Homo sapiens DNA repair protein complementing XP-C cells (XPC) (entries 1 to 273 of 547)

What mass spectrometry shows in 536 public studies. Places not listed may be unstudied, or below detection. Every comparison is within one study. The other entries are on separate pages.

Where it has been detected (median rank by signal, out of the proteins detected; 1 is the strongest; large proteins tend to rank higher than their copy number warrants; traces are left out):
  MD55A3 cells: no. 1200 of 7700 (1 study)
  D283 Med cells: no. 1400 of 9600 (1 study)
  RC-K8 cells: no. 1300 of 7800 (1 study)
  cervical squamous cell carcinoma cells: no. 1200 of 6300 (1 study)
  embryoid bodies: no. 1200 of 7200 (1 study)
  N/TERT-1 keratinocytes: no. 1400 of 6900 (1 study)
  iPSC-derived neural cells: no. 1600 of 8300 (1 study)
  NCI-H660 cells: no. 1700 of 9500 (1 study)
  BT-549 cells: no. 1600 of 7200 (2 studies, 1200 to 2000)
  naive T cells: no. 1400 of 5400 (1 study)
  foreskin fibroblasts: no. 1600 of 7200 (1 study)
  CD4+CCR6+ T cells: no. 1300 of 5000 (1 study)
  intestinal epithelial cell monolayers: no. 1400 of 5500 (1 study)
  skin tumor: no. 1600 of 6500 (1 study)
  vertebra bone marrow: no. 1500 of 5400 (1 study)
  BT-20 cells: no. 1800 of 8100 (1 study)
  ARPE-19 cells: no. 1900 of 8300 (1 study)
  memory T cells: no. 1500 of 5500 (1 study)
  B cells: no. 1500 of 4900 (2 studies, 930 to 2000)
  colorectal cancer organoids: no. 1700 of 6300 (2 studies, 1100 to 2200)
  1BR3-hTERT cells: no. 1900 of 7400 (1 study)
  proximal tubular epithelial cells: no. 1800 of 6400 (1 study)
  JJN-3 cells: no. 2000 of 8400 (1 study)
  KM12 cells: no. 1700 of 5500 (2 studies, 1600 to 1800)
  mammary xenograft tumor (Homo sapiens with Mus musculus): no. 2100 of 8100 (1 study)
  NCI-H929 cells: no. 2100 of 8500 (1 study)
  iPSC-derived neuronal cells: no. 2000 of 7600 (1 study)
  MEL202 R625G-DEG cells: no. 2100 of 7900 (1 study)
  kidney organoids: no. 1500 of 4200 (1 study)
  skull bone marrow: no. 1600 of 4300 (1 study)
  iPSC-derived astrocytes (Homo sapiens with JC polyomavirus): no. 2100 of 7600 (1 study)
  Huh7 cells (Homo sapiens with SARS coronavirus): no. 1900 of 6500 (1 study)
  TIG-3 cells: no. 2000 of 6700 (1 study)
  Huh7 cells (Homo sapiens with MERS coronavirus): no. 2000 of 6900 (1 study)
  MCF-7 cells: no. 2000 of 6600 (17 studies, middle half 1400 to 3100)
  embryonic stem cells: no. 2100 of 7200 (5 studies, 1200 to 4000)
  Huh7 cells (Homo sapiens with Severe acute respiratory syndrome coronavirus 2): no. 1900 of 5900 (2 studies, 1800 to 2000)
  fibroblasts (Homo sapiens with Human betaherpesvirus 5): no. 2100 of 6900 (1 study)
  lentoid bodies: no. 2400 of 8700 (1 study)
  HFFF-TERT fibroblasts (Homo sapiens with Human betaherpesvirus 5): no. 2000 of 6200 (1 study)
  cultured breast cell line: no. 2100 of 6900 (1 study)
  stem cell-derived cerebral organoids: no. 2000 of 5600 (1 study)
  Ishikawa cells: no. 2200 of 6800 (1 study)
  OMM2.3 cells: no. 1500 of 3300 (1 study)
  MCF7 and T47D cells: no. 2300 of 7400 (1 study)
  iPSC-derived cardioids: no. 1800 of 4600 (1 study)
  SIG-M5 cells: no. 2100 of 5800 (1 study)
  A549 cells (Homo sapiens with Simian adenovirus Y25 with Severe acute respiratory syndrome coronavirus 2): no. 2200 of 6400 (1 study)
  kidney tubulointerstitium: no. 2200 of 6800 (1 study)
  craniopharyngioma: no. 1600 of 3600 (1 study)
  AML blasts: no. 2100 of 5800 (2 studies, 1500 to 2700)
  Flp-In T-REx 293 cells: no. 2600 of 8300 (1 study)
  HT-1080 cells: no. 2600 of 8500 (2 studies)
  293T cells: no. 2500 of 7600 (1 study)
  VCaP cells: no. 2500 of 7100 (1 study)
  HFFF2 cells: no. 2400 of 6700 (1 study)
  mammary epithelial and breast cancer cell lines: no. 1900 of 4300 (1 study)
  vertebra: no. 2200 of 5700 (1 study)
  22Rv1 cells: no. 2300 of 6000 (5 studies, 2100 to 4700)
  OCI-Ly1 cells: no. 2600 of 7900 (1 study)
  293T cells (Homo sapiens with Severe acute respiratory syndrome coronavirus 2): no. 2600 of 7600 (1 study)
  glioma stem cells: no. 2500 of 7000 (3 studies, 2500 to 3400)
  CD34+ hematopoietic stem/progenitor cells: no. 2500 of 7000 (1 study)
  MRC-5 cells: no. 2300 of 5900 (1 study)
  glioblastoma cells: no. 2600 of 7200 (1 study)
  colon organoids: no. 2600 of 7500 (1 study)
  midbrain organoids: no. 2400 of 6300 (1 study)
  giant cell tumor of bone cells: no. 2600 of 7000 (1 study)
  A549 cells (Homo sapiens with Influenza A virus): no. 2900 of 8600 (3 studies, 1600 to 3300)
  Hep3B2.1-7 cells: no. 2500 of 6600 (1 study)
  epidermis: no. 1600 of 2600 (1 study)
  articular chondrocytes: no. 2600 of 7200 (1 study)
  CD4+ CAR-T cells: no. 2200 of 5100 (1 study)
  H460 cells: no. 2500 of 6500 (1 study)
  MRC-5 cells (Homo sapiens with Simian adenovirus Y25 with Severe acute respiratory syndrome coronavirus 2): no. 2400 of 5900 (1 study)
  ACH-3P cells: no. 1600 of 2600 (1 study)
  medulloblastoma tumor: no. 2900 of 8300 (1 study)
  CD8+ T cell clones: no. 1700 of 2800 (1 study)
  CD4+ T cells: no. 2800 of 7700 (2 studies, 1500 to 4000)
  kidney tubular epithelial cells: no. 3000 of 9200 (1 study)
  CD3+ T cells: no. 1800 of 3100 (1 study)
  SK-OV-3 cells: no. 1700 of 2900 (1 study)
  LNCaP cells: no. 2600 of 6500 (4 studies, 1600 to 3300)
  KYSE-270 cells: no. 2900 of 8300 (1 study)
  peripheral blood leukocytes: no. 2000 of 4100 (1 study)
  ERα-CALUX cells: no. 2200 of 4700 (1 study)
  T-ALL cells: no. 2800 of 7500 (1 study)
  U2OS cells: no. 2600 of 6600 (11 studies, middle half 1900 to 3300)
  pancreatic neuroendocrine neoplasm: no. 2700 of 7000 (1 study)
  SNU-423 cells: no. 2600 of 6600 (1 study)
  NALM-6 cells: no. 3000 of 8100 (1 study)
  AML cells: no. 2500 of 5700 (3 studies, 2400 to 3500)
  AMO-1 cells: no. 2400 of 5300 (1 study)
  neural progenitor cells: no. 2800 of 7300 (3 studies, 1100 to 3700)
  urothelial cells (Homo sapiens with BK polyomavirus): no. 2900 of 7500 (1 study)
  pelvis bone marrow: no. 2500 of 5500 (1 study)
  IGROV1 cells: no. 2400 of 5200 (1 study)
  hTERT RPE-1 cells: no. 2800 of 7100 (1 study)
  Burkitt lymphoma tumor: no. 2300 of 4900 (1 study)
  prostate tumor orthograft (Homo sapiens with Mus musculus): no. 1800 of 3000 (1 study)
  CD8+ CAR-T cells: no. 2700 of 6400 (1 study)
  HCT-15 cells: no. 2500 of 5400 (1 study)
  breast: no. 2700 of 6600 (2 studies, 2000 to 3500)
  SiHa cells (Homo sapiens with Human papillomavirus type 16): no. 2100 of 3900 (1 study)
  enteroids: no. 2700 of 6300 (1 study)
  skull: no. 2400 of 5100 (1 study)
  cancer cell lines: no. 2800 of 6900 (2 studies, 2100 to 3600)
  NB1 cells: no. 3100 of 8300 (2 studies, 2400 to 3800)
  THP-1 cells: no. 2700 of 6100 (4 studies, 1400 to 4600)
  kidney tubules: no. 2400 of 5000 (1 study)
  SD-1 cells: no. 2600 of 5700 (1 study)
  mobilized peripheral blood CD34+ cells: no. 3100 of 8300 (1 study)
  leukemic stem/progenitor cells: no. 3000 of 7800 (1 study)
  prostate cancer cells: no. 3400 of 9600 (1 study)
  telencephalic organoids: no. 2600 of 5900 (1 study)
  TEX cells: no. 2800 of 6800 (1 study)
  urothelial cells: no. 3000 of 7500 (1 study)
  HepG2 cells: no. 3000 of 7700 (13 studies, middle half 2600 to 4200)
  SNU-C5 cells (Homo sapiens with Escherichia coli): no. 3300 of 9100 (1 study)
  HFFF-TERT fibroblasts: no. 2900 of 6900 (2 studies, 2700 to 3100)
  Hs 578T cells: no. 2700 of 5800 (1 study)
  OCI-AML3 cells: no. 2400 of 4500 (2 studies, 2000 to 2800)
  mesenchymal stem cells: no. 2900 of 6900 (2 studies, 1600 to 4200)
  HEK293T cells: no. 2800 of 6300 (19 studies, middle half 2300 to 3700)
  Merkel cell carcinoma xenograft tumor (Homo sapiens with Mus musculus): no. 3700 of 11000 (1 study)
  KM12SM cells: no. 2900 of 6700 (1 study)
  LS1034 cells: no. 3200 of 7900 (1 study)
  PEO1 cells: no. 2800 of 6300 (1 study)
  A673 cells: no. 2800 of 6300 (1 study)
  brain organoids (Homo sapiens with Oropouche virus): no. 2600 of 5200 (1 study)
  RS4;11 cells: no. 2700 of 5800 (1 study)
  regulatory T cells: no. 2000 of 3100 (1 study)
  spleen: no. 2000 of 3200 (1 study)
  ML-2 cells: no. 2700 of 5800 (1 study)
  renal proximal tubular epithelial cells: no. 3100 of 7500 (1 study)
  T-REx-293 cells: no. 3400 of 8900 (1 study)
  HAP1 cells: no. 3000 of 7100 (7 studies, 1300 to 5000)
  HBEC3-KT cells: no. 2500 of 4600 (1 study)
  VL-17A cells: no. 2800 of 6100 (1 study)
  SH-SY5Y cells: no. 3200 of 8000 (10 studies, middle half 2700 to 4100)
  gastric cancer cell lines: no. 3100 of 7500 (1 study)
  SNU-C5 cells: no. 3200 of 8000 (1 study)
  conventional CD4+ T cells: no. 2000 of 3000 (1 study)
  HFFF-TERT fibroblasts (Homo sapiens with Vaccinia virus): no. 3000 of 6900 (2 studies, 2800 to 3300)
  placental villi (Homo sapiens with Zika virus): no. 2100 of 3200 (1 study)
  HFFF-TERT fibroblasts (Homo sapiens with human cytomegalovirus): no. 2800 of 5800 (1 study)
  iPSC-derived cardiac cells: no. 3000 of 6800 (1 study)
  A549 cells (Homo sapiens with Influenza B virus): no. 2700 of 5300 (1 study)
  peripheral blood mononuclear cells: no. 2900 of 6100 (4 studies, 1700 to 3600)
  bone marrow plasma cells: no. 2300 of 3900 (1 study)
  SW620 cells: no. 3000 of 6800 (3 studies, 2900 to 4200)
  pancreatic islets: no. 3100 of 6900 (1 study)
  T2 cells: no. 2500 of 4700 (1 study)
  stem cell-derived islets: no. 2500 of 4700 (1 study)
  hESC-derived organoids: no. 3100 of 7200 (1 study)
  pericytes: no. 3000 of 6500 (1 study)
  bone marrow mesenchymal stem cells: no. 3100 of 7100 (1 study)
  SW480 cells: no. 3200 of 7400 (6 studies, 2100 to 3700)
  ovarian carcinoma: no. 2500 of 4400 (1 study)
  GP2d cells: no. 3000 of 6200 (1 study)
  skin fibroblasts: no. 2600 of 4900 (4 studies, 2200 to 3200)
  RKO cells: no. 3000 of 6500 (6 studies, 1700 to 3900)
  OV231 cells: no. 3200 of 7200 (1 study)
  KBM-7 cells: no. 3300 of 7500 (1 study)
  thymus: no. 2100 of 3100 (1 study)
  metastatic pancreatic ductal adenocarcinoma tumor: no. 3200 of 7000 (1 study)
  renal proximal tubular epithelial cells (Homo sapiens with BK polyomavirus): no. 3300 of 7500 (1 study)
  EOL-1 cells: no. 2900 of 5900 (1 study)
  endothelial colony forming cells: no. 3500 of 8300 (1 study)
  HaCaT cells: no. 3500 of 8400 (3 studies, 3200 to 5200)
  A549 cells: no. 3200 of 6900 (17 studies, middle half 2800 to 3600)
  iPSC-derived myoblasts: no. 2900 of 5700 (1 study)
  skin-derived mast cells: no. 2500 of 4100 (1 study)
  BT-474 cells: no. 3400 of 7700 (2 studies, 3200 to 3600)
  KCNR cells: no. 3600 of 8700 (1 study)
  placental villi: no. 2200 of 3200 (1 study)
  T cells: no. 2600 of 4600 (4 studies, 2400 to 2700)
  pancreatic cancer cells: no. 3000 of 5900 (2 studies, 2000 to 3900)
  exocrine pancreas: no. 3200 of 6700 (1 study)
  NCI-H1568 cells: no. 3300 of 7200 (1 study)
  NT2-D1 cells: no. 2700 of 4800 (1 study)
  SEM cells: no. 3500 of 8100 (1 study)
  fibroblasts: no. 3300 of 7300 (3 studies, 1600 to 3300)
  pericytes (Homo sapiens with Severe acute respiratory syndrome coronavirus 2): no. 3200 of 6500 (1 study)
  Caco-2 cells: no. 3400 of 7400 (1 study)
  Huh7 cells: no. 3400 of 7500 (8 studies, middle half 2600 to 4300)
  transplanted colon organoids: no. 3200 of 6700 (1 study)
  fibroblasts (Homo sapiens with Murine respirovirus): no. 3400 of 7300 (1 study)
  patient-derived tumoroids: no. 3200 of 6600 (1 study)
  cancer-associated fibroblasts: no. 3300 of 6700 (2 studies, 2900 to 3600)
  A549-ACE2 cells (Homo sapiens with Severe acute respiratory syndrome coronavirus 2): no. 3000 of 5500 (2 studies, 2600 to 3300)
  OCI-AML5 cells: no. 3100 of 5900 (1 study)
  OCI-AML2 cells: no. 2900 of 5200 (2 studies, 2800 to 2900)
  MV4-11 cells: no. 3300 of 7000 (4 studies, 2400 to 4200)
  PL-21 cells: no. 3000 of 5700 (1 study)
  K562 cells: no. 3300 of 6900 (16 studies, middle half 2100 to 3700)
  RCC4 cells: no. 3200 of 6300 (1 study)
  Caco-2 cells (Homo sapiens with Severe acute respiratory syndrome coronavirus 2): no. 3400 of 7400 (1 study)
  cultured cancer cells: no. 3700 of 8300 (1 study)
  RPMI-8226 cells: no. 3200 of 6200 (2 studies, 3000 to 3300)
  HEK293 cells: no. 3400 of 7100 (24 studies, middle half 2700 to 4200)
  LS180 cells: no. 4200 of 11000 (1 study)
  HCT116 cells: no. 3200 of 6500 (20 studies, middle half 2600 to 3700)
  pericytes (Homo sapiens with Human immunodeficiency virus 1 with Severe acute respiratory syndrome coronavirus 2): no. 3200 of 6500 (1 study)
  skin: no. 2600 of 4200 (2 studies, 2300 to 2900)
  osteoblasts: no. 3400 of 7100 (1 study)
  T47D cells: no. 3100 of 5900 (3 studies, 1800 to 3600)
  hepatocytes: no. 2900 of 5200 (2 studies, 2700 to 3200)
  iPSC-derived midbrain progenitor cells: no. 3300 of 6700 (1 study)
  HFF-1 cells: no. 3500 of 7200 (2 studies, 3200 to 3700)
  iPSC-derived cardiomyocytes: no. 4300 of 11000 (1 study)
  Kasumi-1 cells: no. 3000 of 5200 (2 studies, 2700 to 3200)
  liver: no. 3400 of 7000 (3 studies, 3100 to 4800)
  intermediate monocytes: no. 2600 of 4100 (1 study)
  HaCaT cells (Homo sapiens with Human alphaherpesvirus 1): no. 3100 of 5800 (1 study)
  Calu-3 cells: no. 3500 of 7400 (1 study)
  A549-ACE2 cells: no. 3200 of 6000 (2 studies, 2500 to 3900)
  HSMM-C3 cells: no. 2600 of 4100 (1 study)
  peripheral blood AML blasts: no. 3100 of 5500 (1 study)
  U-87 MG cells: no. 3700 of 7900 (2 studies, 3300 to 4000)
  induced pluripotent stem cells: no. 3600 of 7800 (13 studies, middle half 2900 to 4400)
  SK-N-SH cells (Homo sapiens with Severe acute respiratory syndrome coronavirus 2): no. 2800 of 4600 (1 study)
  medulloblastoma: no. 3700 of 7700 (2 studies, 2800 to 4500)
  pancreas: no. 3300 of 6300 (2 studies, 2900 to 3800)
  A549 cells (Homo sapiens with Human adenovirus C serotype 5): no. 3100 of 5600 (1 study)
  MIA PaCa-2 cells: no. 3500 of 6900 (4 studies, 2500 to 5300)
  HEL92.1.7 cells: no. 3200 of 5800 (1 study)
  MCF10A cells: no. 3600 of 7200 (5 studies, 3000 to 4600)
  pluripotent stem cells: no. 3200 of 5600 (1 study)
  RH36 cells: no. 2800 of 4300 (1 study)
  Ramos cells: no. 3500 of 6600 (3 studies, 2500 to 4200)
  MOLM-13 cells: no. 3700 of 7600 (2 studies, 3000 to 4400)
  A375 cells: no. 3200 of 5800 (7 studies, 1300 to 3800)
  iPSC-derived astrocytes: no. 3500 of 6800 (4 studies, 3300 to 4500)
  iPS cells: no. 3600 of 7100 (2 studies, 2400 to 4900)
  synovial fibroblasts: no. 3300 of 6000 (1 study)
  pancreatic tumor: no. 3900 of 8200 (2 studies, 2900 to 4900)
  LNCaP AI cells: no. 3500 of 6700 (1 study)
  lung: no. 4000 of 8800 (3 studies, 4000 to 5200)
  DLD-1 cells: no. 3800 of 7800 (4 studies, 2300 to 4300)
  trophectoderm-like cells: no. 4000 of 8600 (1 study)
  H4 cells: no. 3100 of 5100 (1 study)
  pelvis: no. 3200 of 5400 (1 study)
  osteosarcoma cells: no. 3700 of 7100 (1 study)
  MFM223 and MDA-MB-231 cells: no. 3600 of 6900 (1 study)
  DKFZ-BT66 cells: no. 3300 of 5700 (1 study)
  EA.hy926 cells: no. 3900 of 7900 (2 studies, 3500 to 4300)
  double-positive cells: no. 3300 of 5800 (1 study)
  SU.86.86 cells: no. 3900 of 7900 (1 study)
  MM.1S cells: no. 3300 of 5600 (4 studies, 2000 to 3500)
  cerebral organoids: no. 3800 of 7500 (3 studies, 3300 to 4000)
  U-937 cells: no. 3500 of 6400 (3 studies, 2300 to 4100)
  astrocytes (Homo sapiens with Human immunodeficiency virus 1 with Severe acute respiratory syndrome coronavirus 2): no. 3300 of 5600 (1 study)
  peripheral blood leukemia cells: no. 3300 of 5600 (3 studies, 2500 to 3400)
  1321N1 cells: no. 4600 of 11000 (1 study)
  iPSC-derived endothelial cells: no. 3600 of 6700 (1 study)
  HUVEC: no. 4100 of 8500 (3 studies, 3700 to 5100)
  LM2 cells: no. 3800 of 7100 (1 study)
  KM12C cells: no. 3700 of 6800 (1 study)
  neurons: no. 3400 of 5800 (1 study)
  WaGa cells (Homo sapiens with Merkel cell polyomavirus): no. 2900 of 4200 (1 study)
  LS174T cells: no. 3500 of 6000 (1 study)
  valve interstitial cells: no. 3900 of 7600 (1 study)
  iPSC-derived neurons: no. 4100 of 8100 (3 studies, 2100 to 4600)
  dermal fibroblasts: no. 3600 of 6200 (4 studies, 2900 to 4500)
  NB4 cells: no. 3500 of 6000 (1 study)
  GAMG cells: no. 3800 of 7000 (2 studies, 3700 to 3900)
  MAST109 cells: no. 4300 of 8700 (1 study)
  iPSC-derived cardiomyocyte differentiation culture: no. 3000 of 4400 (1 study)
  fibroblasts (Homo sapiens with human cytomegalovirus): no. 3700 of 6600 (1 study)
  NCI-H2030 cells: no. 3700 of 6500 (2 studies, 2900 to 4500)
  dermal microvascular endothelial cells: no. 3700 of 6500 (1 study)
  HL-60 cells: no. 3500 of 5800 (2 studies, 3300 to 3700)